**H(+)-transporting two-sector ATPase (ATP6V1A), Equus caballus**

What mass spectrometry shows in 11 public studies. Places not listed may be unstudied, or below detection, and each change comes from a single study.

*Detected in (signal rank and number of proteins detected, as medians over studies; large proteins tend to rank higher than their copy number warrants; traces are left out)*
* yolk sac fluid; rank 110 of 660 (1 study)
* myofibroblasts; rank 360 of 3200 (1 study)
* synovial fluid; rank 200 of 670 (1 study)
* seminal plasma; rank 190 of 550 (1 study)
* right ventricle; rank 840 of 4600 (1 study)
* right atrium; rank 840 of 3900 (2 studies, 720 to 960)
* dental pulp; rank 480 of 880 (1 study)
* articular cartilage; rank 910 of 3000 (1 study)
* left atrium; rank 960 of 3100 (3 studies, 800 to 1000)
* left ventricle; rank 1100 of 3600 (2 studies, 1000 to 1100)
* endometrium; rank 860 of 2000 (1 study)
* superficial digital flexor tendon; rank 3200 of 4600 (1 study)